**Proteome of human NCI-H358 lung carcinoma cells (heavy SILAC channel, no T cells) [1-469 of 2819]**

NCI-H358 is a human non-small cell lung carcinoma line. The cells were labelled with heavy lysine and arginine and held for four hours in medium-label medium without T cells. They were then lysed and mixed with unlabelled T cell lysate, and the heavy channel was read on its own to give the tumor cells' pre-existing proteins.

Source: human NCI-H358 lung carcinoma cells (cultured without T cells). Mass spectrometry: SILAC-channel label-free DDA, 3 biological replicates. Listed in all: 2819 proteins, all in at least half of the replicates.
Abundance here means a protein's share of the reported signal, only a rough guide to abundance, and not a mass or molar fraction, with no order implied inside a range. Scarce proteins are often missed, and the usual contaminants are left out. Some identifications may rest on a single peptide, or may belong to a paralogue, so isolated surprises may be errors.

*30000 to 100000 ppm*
gene,protein_id,name
ACTB,P60709,"Actin, cytoplasmic 1"
LMNA,P02545,Prelamin-A/C
PLEC,Q15149,Plectin

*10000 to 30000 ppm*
gene,accession,description
AHNAK,Q09666,Neuroblast differentiation-associated protein AHNAK
ANXA2/ANXA2P2,P07355,Annexin A2
ENO1,P06733,Alpha-enolase
H2BC21/H2BC3/H2BC17/…,Q16778,Histone H2B type 2-E
HSP90AA1,P07900,Heat shock protein HSP 90-alpha
HSPA5,P11021,Endoplasmic reticulum chaperone BiP
HSPA8,P11142,Heat shock cognate 71 kDa protein
HSPD1,P10809,"60 kDa heat shock protein, mitochondrial"
KRT18,P05783,"Keratin, type I cytoskeletal 18"
MYH9,P35579,Myosin-9
P4HB,P07237,Protein disulfide-isomerase

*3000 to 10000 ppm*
gene,protein_id,protein
ACTN4,O43707,Alpha-actinin-4
ALDOA,P04075,Fructose-bisphosphate aldolase A
ANXA1,P04083,Annexin A1
ATP5F1B,P06576,"ATP synthase F(1) complex subunit beta, mitochondrial"
CALR,P27797,Calreticulin
CFL1,P23528,Cofilin-1
DHRS2,Q13268,"Dehydrogenase/reductase SDR family member 2, mitochondrial"
EEF1A1/EEF1A1P5,P68104,Elongation factor 1-alpha 1
FLNA,P21333,Filamin-A
GAPDH,P04406,Glyceraldehyde-3-phosphate dehydrogenase
H2AC14/H2AC12/H2AJ/…,Q99878,Histone H2A type 1-J
H4C1,P62805,Histone H4
HNRNPA1,P09651,Heterogeneous nuclear ribonucleoprotein A1
HNRNPA2B1,P22626,Heterogeneous nuclear ribonucleoproteins A2/B1
HNRNPA3,P51991,Heterogeneous nuclear ribonucleoprotein A3
HNRNPD,Q14103,Heterogeneous nuclear ribonucleoprotein D0
HNRNPH1,P31943,Heterogeneous nuclear ribonucleoprotein H
HNRNPK,P61978,Heterogeneous nuclear ribonucleoprotein K
HSP90AB1,P08238,Heat shock protein HSP 90-beta
HSP90B1,P14625,Endoplasmin
HSPA1B/HSPA1A,P0DMV9,Heat shock 70 kDa protein 1B
HSPA9,P38646,"Stress-70 protein, mitochondrial"
HSPE1,P61604,"10 kDa heat shock protein, mitochondrial"
NCL,P19338,Nucleolin
NPM1,P06748,Nucleophosmin
PDIA3,P30101,Protein disulfide-isomerase A3
PGK1,P00558,Phosphoglycerate kinase 1
PKM,P14618,Pyruvate kinase PKM
PPIA,P62937,Peptidyl-prolyl cis-trans isomerase A
PRDX1,Q06830,Peroxiredoxin-1
PTMA,P06454,Prothymosin alpha
RPLP2,P05387,Large ribosomal subunit protein P2
S100A11,P31949,Protein S100-A11
S100A6,P06703,Protein S100-A6
SPTAN1,Q13813,"Spectrin alpha chain, non-erythrocytic 1"
TAGLN2,P37802,Transgelin-2
TKT,P29401,Transketolase
TMSB4X,P62328,Thymosin beta-4
TPI1,P60174,Triosephosphate isomerase
TUBA1B,P68363,Tubulin alpha-1B chain
TUBB4B,P68371,Tubulin beta-4B chain
VIM,P08670,Vimentin
YWHAZ,P63104,14-3-3 protein zeta/delta

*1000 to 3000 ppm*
gene_name,accession,protein
ACTC1/ACTA1,P68032,"Actin, alpha cardiac muscle 1"
ACTN1,P12814,Alpha-actinin-1
AGR2,O95994,Anterior gradient protein 2 homolog
AK2,P54819,"Adenylate kinase 2, mitochondrial"
ANP32A,P39687,Acidic leucine-rich nuclear phosphoprotein 32 family member A
ANXA5,P08758,Annexin A5
ASPH,Q12797,Aspartyl/asparaginyl beta-hydroxylase
ATP1A1,P05023,Sodium/potassium-transporting ATPase subunit alpha-1
ATP2A2,P16615,Sarcoplasmic/endoplasmic reticulum calcium ATPase 2
ATP5F1A,P25705,"ATP synthase F(1) complex subunit alpha, mitochondrial"
BASP1,P80723,Brain acid soluble protein 1
CANX,P27824,Calnexin
CLTC,Q00610,Clathrin heavy chain 1
CTNNA1,P35221,Catenin alpha-1
CTSD,P07339,Cathepsin D
CTTN,Q14247,Src substrate cortactin
DDX39B,Q13838,Spliceosome RNA helicase DDX39B
DHX9,Q08211,ATP-dependent RNA helicase A
EEF1D,P29692,Elongation factor 1-delta
EEF2,P13639,Elongation factor 2
EIF5A/EIF5AL1,P63241,Eukaryotic translation initiation factor 5A-1
EPPK1,P58107,Epiplakin
ERP29,P30040,Endoplasmic reticulum resident protein 29
FASN,P49327,Fatty acid synthase
FLNB,O75369,Filamin-B
FUBP1,Q96AE4,Far upstream element-binding protein 1
G6PD,P11413,Glucose-6-phosphate 1-dehydrogenase
GLUD1,P00367,"Glutamate dehydrogenase 1, mitochondrial"
GSTP1,P09211,Glutathione S-transferase P
H1-2,P16403,Histone H1.2
H3-7,Q5TEC6,Histone H3-7
HDGF,P51858,Hepatoma-derived growth factor
HMGB1/HMGB1P1,P09429,High mobility group protein B1
HMGB2,P26583,High mobility group protein B2
HNRNPC,P07910,Heterogeneous nuclear ribonucleoproteins C1/C2
HNRNPF,P52597,Heterogeneous nuclear ribonucleoprotein F
HNRNPL,P14866,Heterogeneous nuclear ribonucleoprotein L
HNRNPM,P52272,Heterogeneous nuclear ribonucleoprotein M
HNRNPU,Q00839,Heterogeneous nuclear ribonucleoprotein U
HYOU1,Q9Y4L1,Hypoxia up-regulated protein 1
ILF3,Q12906,Interleukin enhancer-binding factor 3
IMMT,Q16891,MICOS complex subunit MIC60
KHSRP,Q92945,Far upstream element-binding protein 2
KPNB1,Q14974,Importin subunit beta-1
LDHA,P00338,L-lactate dehydrogenase A chain
LDHB,P07195,L-lactate dehydrogenase B chain
LGALS1,P09382,Galectin-1
LGALS3,P17931,Galectin-3
LGALS3BP,Q08380,Galectin-3-binding protein
LMNB1,P20700,Lamin-B1
LMNB2,Q03252,Lamin-B2
LRPPRC,P42704,"Leucine-rich PPR motif-containing protein, mitochondrial"
MDH2,P40926,"Malate dehydrogenase, mitochondrial"
MIF,P14174,Macrophage migration inhibitory factor
MYL6,P60660,Myosin light polypeptide 6
NME2,P22392,Nucleoside diphosphate kinase B
NONO,Q15233,Non-POU domain-containing octamer-binding protein
NPC2,P61916,NPC intracellular cholesterol transporter 2
NUMA1,Q14980,Nuclear mitotic apparatus protein 1
NUP205,Q92621,Nuclear pore complex protein Nup205
PARK7,Q99497,Parkinson disease protein 7
PCBP1,Q15365,Poly(rC)-binding protein 1
PCNA,P12004,Proliferating cell nuclear antigen
PDIA4,P13667,Protein disulfide-isomerase A4
PDIA6,Q15084,Protein disulfide-isomerase A6
PHB1,P35232,Prohibitin 1
PPIB,P23284,Peptidyl-prolyl cis-trans isomerase B
PPL,O60437,Periplakin
PRDX6,P30041,Peroxiredoxin-6
PRKCSH,P14314,Glucosidase 2 subunit beta
PRKDC,P78527,DNA-dependent protein kinase catalytic subunit
PSAP,P07602,Prosaposin
RBMX,P38159,"RNA-binding motif protein, X chromosome"
RPS12,P25398,Small ribosomal subunit protein eS12
RPS19,P39019,Small ribosomal subunit protein eS19
RPS27A/UBA52/UBB/…,P62979,Ubiquitin-ribosomal protein eS31 fusion protein
RPS3A,P61247,Small ribosomal subunit protein eS1
RPSA,P08865,Small ribosomal subunit protein uS2
S100A10,P60903,Protein S100-A10
S100A13,Q99584,Protein S100-A13
S100P,P25815,Protein S100-P
SERBP1,Q8NC51,SERPINE1 mRNA-binding protein 1
SFN,P31947,14-3-3 protein sigma
SFPQ,P23246,"Splicing factor, proline- and glutamine-rich"
SLC25A6,P12236,ADP/ATP translocase 3
SLC3A2,P08195,Amino acid transporter heavy chain SLC3A2
SPANXB1,Q9NS25,Sperm protein associated with the nucleus on the X chromosome B1
SPTBN1,Q01082,"Spectrin beta chain, non-erythrocytic 1"
SRSF1,Q07955,Serine/arginine-rich splicing factor 1
SRSF3,P84103,Serine/arginine-rich splicing factor 3
SSB,P05455,Lupus La protein
STIP1,P31948,Stress-induced-phosphoprotein 1
SUMO2,P61956,Small ubiquitin-related modifier 2
TPM3,P06753,Tropomyosin alpha-3 chain
TPM4,P67936,Tropomyosin alpha-4 chain
TPT1,P13693,Translationally-controlled tumor protein
TRIM28,Q13263,Transcription intermediary factor 1-beta
TUBB,P07437,Tubulin beta chain
TUFM,P49411,"Elongation factor Tu, mitochondrial"
TXN,P10599,Thioredoxin
TXNDC5,Q8NBS9,Thioredoxin domain-containing protein 5
UBA1,P22314,Ubiquitin-like modifier-activating enzyme 1
VAPA,Q9P0L0,Vesicle-associated membrane protein-associated protein A
VCP,P55072,Transitional endoplasmic reticulum ATPase
VDAC1,P21796,Non-selective voltage-gated ion channel VDAC1
XRCC5,P13010,X-ray repair cross-complementing protein 5
XRCC6,P12956,X-ray repair cross-complementing protein 6
YWHAB,P31946,14-3-3 protein beta/alpha
YWHAE,P62258,14-3-3 protein epsilon
YWHAG,P61981,14-3-3 protein gamma
YWHAQ,P27348,14-3-3 protein theta

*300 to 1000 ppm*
gene_name,protein_id,description
AARS1,P49588,"Alanine--tRNA ligase, cytoplasmic"
ACAT1,P24752,"Acetyl-CoA acetyltransferase, mitochondrial"
ACO2,Q99798,"Aconitate hydratase, mitochondrial"
ACTG1,P63261,"Actin, cytoplasmic 2"
AHCY,P23526,Adenosylhomocysteinase
AHNAK2,Q8IVF2,Protein AHNAK2
ALYREF,Q86V81,THO complex subunit 4
ANP32B,Q92688,Acidic leucine-rich nuclear phosphoprotein 32 family member B
ANP32E,Q9BTT0,Acidic leucine-rich nuclear phosphoprotein 32 family member E
APMAP,Q9HDC9,Adipocyte plasma membrane-associated protein
ARHGDIA,P52565,Rho GDP-dissociation inhibitor 1
ATL3,Q6DD88,Atlastin-3
ATP1B1,P05026,Sodium/potassium-transporting ATPase subunit beta-1
ATP5PD,O75947,"ATP synthase peripheral stalk subunit d, mitochondrial"
B4DLN1,B4DLN1,Mitochondrial dicarboxylate carrier
BANF1,O75531,Barrier-to-autointegration factor
BCAP31,P51572,B-cell receptor-associated protein 31
BSG,P35613,Basigin
C1QBP,Q07021,"Complement component 1 Q subcomponent-binding protein, mitochondrial"
CALM3/CALM2/CALM1,P0DP25,Calmodulin-3
CALU,O43852,Calumenin
CAPG,P40121,Macrophage-capping protein
CAPRIN1,Q14444,Caprin-1
CAPZB,P47756,F-actin-capping protein subunit beta
CAST,P20810,Calpastatin
CBX3,Q13185,Chromobox protein homolog 3
CBX5,P45973,Chromobox protein homolog 5
CCT2,P78371,T-complex protein 1 subunit beta
CCT3,P49368,T-complex protein 1 subunit gamma
CCT4,P50991,T-complex protein 1 subunit delta
CCT5,P48643,T-complex protein 1 subunit epsilon
CCT6A,P40227,T-complex protein 1 subunit zeta
CCT8,P50990,T-complex protein 1 subunit theta
CD59,P13987,CD59 glycoprotein
CDC42,P60953,Cell division control protein 42 homolog
CHCHD3,Q9NX63,MICOS complex subunit MIC19
CKAP4,Q07065,Cytoskeleton-associated protein 4
CLIC1,O00299,Chloride intracellular channel protein 1
CLINT1,Q14677,Clathrin interactor 1
CLTA,P09496,Clathrin light chain A
CNBP,P62633,CCHC-type zinc finger nucleic acid binding protein
CNPY2,Q9Y2B0,Protein canopy homolog 2
COMT,P21964,Catechol O-methyltransferase
CORO1C,Q9ULV4,Coronin-1C
COX17,Q14061,Cytochrome c oxidase copper chaperone
COX5A,P20674,"Cytochrome c oxidase subunit 5A, mitochondrial"
CRABP2,P29373,Cellular retinoic acid-binding protein 2
CRIP2,P52943,Cysteine-rich protein 2
CSTB,P04080,Cystatin-B
CTNNB1,P35222,Catenin beta-1
CTNND1,O60716,Catenin delta-1
CTSB,P07858,Cathepsin B
CTSC,P53634,Dipeptidyl peptidase 1
CYB5A,P00167,Cytochrome b5
CYB5B,O43169,Cytochrome b5 type B
CYC1,P08574,"Cytochrome c1, heme protein, mitochondrial"
DBI,P07108,Acyl-CoA-binding protein
DDX5,P17844,Probable ATP-dependent RNA helicase DDX5
DLD,P09622,"Dihydrolipoyl dehydrogenase, mitochondrial"
DPP7,Q9UHL4,Dipeptidyl peptidase 2
DUT,P33316,"Deoxyuridine 5'-triphosphate nucleotidohydrolase, mitochondrial"
EEA1,Q15075,Early endosome antigen 1
EEF1B2,P24534,Elongation factor 1-beta
EEF1G,P26641,Elongation factor 1-gamma
EIF2S1,P05198,Eukaryotic translation initiation factor 2 subunit 1
EIF2S3/EIF2S3B,P41091,Eukaryotic translation initiation factor 2 subunit 3
EIF4A1,P60842,Eukaryotic initiation factor 4A-I
EIF4B,P23588,Eukaryotic translation initiation factor 4B
EIF4G1,Q04637,Eukaryotic translation initiation factor 4 gamma 1
EIF4H,Q15056,Eukaryotic translation initiation factor 4H
ELOC,Q15369,Elongin-C
EMD,P50402,Emerin
EPCAM,P16422,Epithelial cell adhesion molecule
EPHX1,P07099,Epoxide hydrolase 1
ERH,P84090,Enhancer of rudimentary homolog
ERO1A,Q96HE7,ERO1-like protein alpha
ERP44,Q9BS26,Endoplasmic reticulum resident protein 44
ETFA,P13804,"Electron transfer flavoprotein subunit alpha, mitochondrial"
EVPL,Q92817,Envoplakin
EZR,P15311,Ezrin
FABP5,Q01469,Fatty acid-binding protein 5
FAM136A,Q96C01,Protein FAM136A
FKBP1A,P62942,Peptidyl-prolyl cis-trans isomerase FKBP1A
FKBP3,Q00688,Peptidyl-prolyl cis-trans isomerase FKBP3
FKBP4,Q02790,Peptidyl-prolyl cis-trans isomerase FKBP4
FUBP3,Q96I24,Far upstream element-binding protein 3
FUS,P35637,RNA-binding protein FUS
G3BP1,Q13283,Ras GTPase-activating protein-binding protein 1
GANAB,Q14697,Neutral alpha-glucosidase AB
GLO1,Q04760,Lactoylglutathione lyase
GOT2,P00505,"Aspartate aminotransferase, mitochondrial"
GPI,P06744,Glucose-6-phosphate isomerase
GRPEL1,Q9HAV7,"GrpE protein homolog 1, mitochondrial"
GSN,P06396,Gelsolin
H1-0,P07305,Histone H1.0
H1-5,P16401,Histone H1.5
H2AZ2/H2AZ1,Q71UI9,Histone H2A.V
H2BC13/H2BC14/H2BC15/…,Q99880,Histone H2B type 1-L
H3C15/H3-4/H3-3A/…,Q71DI3,Histone H3.2
HADHA,P40939,"Trifunctional enzyme subunit alpha, mitochondrial"
HINT1,P49773,Adenosine 5'-monophosphoramidase HINT1
HLA-A,P04439,"HLA class I histocompatibility antigen, A alpha chain"
HLA-H,P01893,"Putative HLA class I histocompatibility antigen, alpha chain H"
HMGB3,O15347,High mobility group protein B3
HMGN1,P05114,Non-histone chromosomal protein HMG-14
HNRNPA0,Q13151,Heterogeneous nuclear ribonucleoprotein A0
HNRNPAB,Q99729,Heterogeneous nuclear ribonucleoprotein A/B
HNRNPDL,O14979,Heterogeneous nuclear ribonucleoprotein D-like
HNRNPH3,P31942,Heterogeneous nuclear ribonucleoprotein H3
HNRNPR,O43390,Heterogeneous nuclear ribonucleoprotein R
HPS5,Q9UPZ3,BLOC-2 complex member HPS5
HSD17B10,Q99714,3-hydroxyacyl-CoA dehydrogenase type-2
HSPA4,P34932,Heat shock 70 kDa protein 4
HSPB1,P04792,Heat shock protein beta-1
HSPH1,Q92598,Heat shock protein 105 kDa
IDH1,O75874,Isocitrate dehydrogenase [NADP] cytoplasmic
IDH3A,P50213,"Isocitrate dehydrogenase [NAD] subunit alpha, mitochondrial"
ILF2,Q12905,Interleukin enhancer-binding factor 2
IMPDH2,P12268,Inosine-5'-monophosphate dehydrogenase 2
IPO5,O00410,Importin-5
IQGAP1,P46940,Ras GTPase-activating-like protein IQGAP1
ITGAV,P06756,Integrin alpha-V
ITGB1,P05556,Integrin beta-1
ITGB2,P05107,Integrin beta-2
ITGB4,P16144,Integrin beta-4
JPT1,Q9UK76,Jupiter microtubule associated homolog 1
KARS1,Q15046,Lysine--tRNA ligase
KHDRBS1,Q07666,"KH domain-containing, RNA-binding, signal transduction-associated protein 1"
KTN1,Q86UP2,Kinectin
LAMB2,P55268,Laminin subunit beta-2
LAMP1,P11279,Lysosome-associated membrane glycoprotein 1
LAP3,P28838,Cytosol aminopeptidase
LASP1,Q14847,LIM and SH3 domain protein 1
LCP1,P13796,Plastin-2
LETM1,O95202,Mitochondrial proton/calcium exchanger protein
LIMA1,Q9UHB6,LIM domain and actin-binding protein 1
LMAN2,Q12907,Vesicular integral-membrane protein VIP36
LRRC59,Q96AG4,Leucine-rich repeat-containing protein 59
LTA4H,P09960,Leukotriene A-4 hydrolase
LUC7L2,Q9Y383,Putative RNA-binding protein Luc7-like 2
MACROH2A1,O75367,Core histone macro-H2A.1
MANF,P55145,Mesencephalic astrocyte-derived neurotrophic factor
MAP1B,P46821,Microtubule-associated protein 1B
MATR3,P43243,Matrin-3
MCM2,P49736,DNA replication licensing factor MCM2
MCM3,P25205,DNA replication licensing factor MCM3
MCM4,P33991,DNA replication licensing factor MCM4
MCM6,Q14566,DNA replication licensing factor MCM6
MSN,P26038,Moesin
MYL12A/MYL12B,P19105,Myosin regulatory light chain 12A
NASP,P49321,Nuclear autoantigenic sperm protein
NME1,P15531,Nucleoside diphosphate kinase A
NQO1,P15559,NAD(P)H dehydrogenase [quinone] 1
NSUN2,Q08J23,RNA cytosine C(5)-methyltransferase NSUN2
NT5E,P21589,5'-nucleotidase
NUCB1,Q02818,Nucleobindin-1
OAT,P04181,"Ornithine aminotransferase, mitochondrial"
OCIAD2,Q56VL3,OCIA domain-containing protein 2
OTUB1,Q96FW1,Ubiquitin thioesterase OTUB1
PA2G4,Q9UQ80,Proliferation-associated protein 2G4
PABPC1,P11940,Polyadenylate-binding protein 1
PAFAH1B3,Q15102,Platelet-activating factor acetylhydrolase IB subunit alpha1
PAICS,P22234,Bifunctional phosphoribosylaminoimidazole carboxylase/phosphoribosylaminoimidazole succinocarboxamide synthetase
PARP1,P09874,Poly [ADP-ribose] polymerase 1
PCBP2,Q15366,Poly(rC)-binding protein 2
PEBP1,P30086,Phosphatidylethanolamine-binding protein 1
PFN1,P07737,Profilin-1
PGAM1,P18669,Phosphoglycerate mutase 1
PGRMC1,O00264,Membrane-associated progesterone receptor component 1
PGRMC2,O15173,Membrane-associated progesterone receptor component 2
PHB2,Q99623,Prohibitin-2
PHGDH,O43175,D-3-phosphoglycerate dehydrogenase
PLIN3,O60664,Perilipin-3
PPA1,Q15181,Inorganic pyrophosphatase
PPA2,Q9H2U2,"Inorganic pyrophosphatase 2, mitochondrial"
PPM1G,O15355,Protein phosphatase 1G
PPP1R12A,O14974,Protein phosphatase 1 regulatory subunit 12A
PPP2R1A,P30153,Serine/threonine-protein phosphatase 2A 65 kDa regulatory subunit A alpha isoform
PPT1,P50897,Palmitoyl-protein thioesterase 1
PRDX2,P32119,Peroxiredoxin-2
PRDX3,P30048,"Thioredoxin-dependent peroxide reductase, mitochondrial"
PRDX4,Q13162,Peroxiredoxin-4
PRDX5,P30044,"Peroxiredoxin-5, mitochondrial"
PSMA5,P28066,Proteasome subunit alpha type-5
PSMC1,P62191,26S proteasome regulatory subunit 4
PSMC4,P43686,26S proteasome regulatory subunit 6B
PSMD2,Q13200,26S proteasome non-ATPase regulatory subunit 2
PSME1,Q06323,Proteasome activator complex subunit 1
PSPC1,Q8WXF1,Paraspeckle component 1
PTBP1,P26599,Polypyrimidine tract-binding protein 1
PTGES3,Q15185,Prostaglandin E synthase 3
PTMS,P20962,Parathymosin
PYCR1,P32322,"Pyrroline-5-carboxylate reductase 1, mitochondrial"
PYGB,P11216,"Glycogen phosphorylase, brain form"
RAB10,P61026,Ras-related protein Rab-10
RAB11B,Q15907,Ras-related protein Rab-11B
RAB11FIP1,Q6WKZ4,Rab11 family-interacting protein 1
RAB14,P61106,Ras-related protein Rab-14
RAB1A,P62820,Ras-related protein Rab-1A
RACK1,P63244,Small ribosomal subunit protein RACK1
RAD23B,P54727,UV excision repair protein RAD23 homolog B
RAN,P62826,GTP-binding nuclear protein Ran
RBBP4,Q09028,Histone-binding protein RBBP4
RBBP7,Q16576,Histone-binding protein RBBP7
RBM3,P98179,RNA-binding protein 3
RBM8A,Q9Y5S9,RNA-binding protein 8A
RCC1,P18754,Regulator of chromosome condensation
RCN1,Q15293,Reticulocalbin-1
RHOA,P61586,Transforming protein RhoA
RPL10,P27635,Large ribosomal subunit protein uL16
RPL10A,P62906,Large ribosomal subunit protein uL1
RPL12,P30050,Large ribosomal subunit protein uL11
RPL15,P61313,Large ribosomal subunit protein eL15
RPL17,P18621,Large ribosomal subunit protein uL22
RPL18,Q07020,Large ribosomal subunit protein eL18
RPL22,P35268,Large ribosomal subunit protein eL22
RPL3,P39023,Large ribosomal subunit protein uL3
RPL4,P36578,Large ribosomal subunit protein uL4
RPL5,P46777,Large ribosomal subunit protein uL18
RPL6,Q02878,Large ribosomal subunit protein eL6
RPL7,P18124,Large ribosomal subunit protein uL30
RPL7A,P62424,Large ribosomal subunit protein eL8
RPLP0/RPLP0P6,P05388,Large ribosomal subunit protein uL10
RPN1,P04843,Dolichyl-diphosphooligosaccharide--protein glycosyltransferase subunit 1
RPS17,P08708,Small ribosomal subunit protein eS17
RPS18,P62269,Small ribosomal subunit protein uS13
RPS2,P15880,Small ribosomal subunit protein uS5
RPS20,P60866,Small ribosomal subunit protein uS10
RPS21,P63220,Small ribosomal subunit protein eS21
RPS25,P62851,Small ribosomal subunit protein eS25
RPS28,P62857,Small ribosomal subunit protein eS28
RPS3,P23396,Small ribosomal subunit protein uS3
RPS4X,P62701,"Small ribosomal subunit protein eS4, X isoform"
RPS5,P46782,Small ribosomal subunit protein uS7
RPS8,P62241,Small ribosomal subunit protein eS8
RRBP1,Q9P2E9,Ribosome-binding protein 1
RTN4,Q9NQC3,Reticulon-4
S100A16,Q96FQ6,Protein S100-A16
S100A2,P29034,Protein S100-A2
S100A4,P26447,Protein S100-A4
SAFB,Q15424,Scaffold attachment factor B1
SCP2,P22307,Sterol carrier protein 2
SDHA,P31040,"Succinate dehydrogenase [ubiquinone] flavoprotein subunit, mitochondrial"
SERPINH1,P50454,Serpin H1
SF1,Q15637,Splicing factor 1
SF3A1,Q15459,Splicing factor 3A subunit 1
SF3A3,Q12874,Splicing factor 3A subunit 3
SF3B2,Q13435,Splicing factor 3B subunit 2
SF3B3,Q15393,Splicing factor 3B subunit 3
SHMT2,P34897,"Serine hydroxymethyltransferase, mitochondrial"
SLC25A3,Q00325,Solute carrier family 25 member 3
SLC25A5,P05141,ADP/ATP translocase 2
SLC7A5,Q01650,Large neutral amino acids transporter small subunit 1
SLIRP,Q9GZT3,"SRA stem-loop-interacting RNA-binding protein, mitochondrial"
SMC1A,Q14683,Structural maintenance of chromosomes protein 1A
SNCG,O76070,Gamma-synuclein
SND1,Q7KZF4,Staphylococcal nuclease domain-containing protein 1
SNRPD2,P62316,Small nuclear ribonucleoprotein Sm D2
SNU13,P55769,NHP2-like protein 1
SOD1,P00441,Superoxide dismutase [Cu-Zn]
SP100,P23497,Nuclear autoantigen Sp-100
SPANXC/SPANXD,Q9NY87,Sperm protein associated with the nucleus on the X chromosome C
SRSF2,Q01130,Serine/arginine-rich splicing factor 2
SRSF6,Q13247,Serine/arginine-rich splicing factor 6
SRSF7,Q16629,Serine/arginine-rich splicing factor 7
SRSF9,Q13242,Serine/arginine-rich splicing factor 9
SSBP1,Q04837,"Single-stranded DNA-binding protein, mitochondrial"
ST13/ST13P5/ST13P4,P50502,Hsc70-interacting protein
SUB1,P53999,Activated RNA polymerase II transcriptional coactivator p15
SUCLG2,Q96I99,"Succinate--CoA ligase [GDP-forming] subunit beta, mitochondrial"
SUPT16H,Q9Y5B9,FACT complex subunit SPT16
SYNCRIP,O60506,Heterogeneous nuclear ribonucleoprotein Q
TAF15,Q92804,TATA-binding protein-associated factor 2N
TALDO1,P37837,Transaldolase
TBCA,O75347,Tubulin-specific chaperone A
TCP1,P17987,T-complex protein 1 subunit alpha
TFRC,P02786,Transferrin receptor protein 1
TIMM13,Q9Y5L4,Mitochondrial import inner membrane translocase subunit Tim13
TIMM9,Q9Y5J7,Mitochondrial import inner membrane translocase subunit Tim9
TMED10,P49755,Transmembrane emp24 domain-containing protein 10
TMED9,Q9BVK6,Transmembrane emp24 domain-containing protein 9
TMPO,P42166,"Lamina-associated polypeptide 2, isoform alpha"
TNKS1BP1,Q9C0C2,182 kDa tankyrase-1-binding protein
TOMM70,O94826,Mitochondrial import receptor subunit TOM70
TOR1AIP1,Q5JTV8,Torsin-1A-interacting protein 1
TPD52,P55327,Tumor protein D52
TPD52L2,O43399,Tumor protein D54
TPR,P12270,Nucleoprotein TPR
TRA2B,P62995,Transformer-2 protein homolog beta
TRAP1,Q12931,"Heat shock protein 75 kDa, mitochondrial"
UBAP2L,Q14157,Ubiquitin-associated protein 2-like
UGDH,O60701,UDP-glucose 6-dehydrogenase
USO1,O60763,General vesicular transport factor p115
UTS2,O95399,Urotensin-2
VAPB,O95292,Vesicle-associated membrane protein-associated protein B/C
VCL,P18206,Vinculin
VDAC2,P45880,Non-selective voltage-gated ion channel VDAC2
WARS1,P23381,"Tryptophan--tRNA ligase, cytoplasmic"
WDR1,O75083,WD repeat-containing protein 1
YBX1,P67809,Y-box-binding protein 1
YBX3,P16989,Y-box-binding protein 3

Keratin 18 sits near the top next to plectin, lamin A/C and the major chaperones, which fits an epithelial carcinoma. Vimentin is present but ranks below these.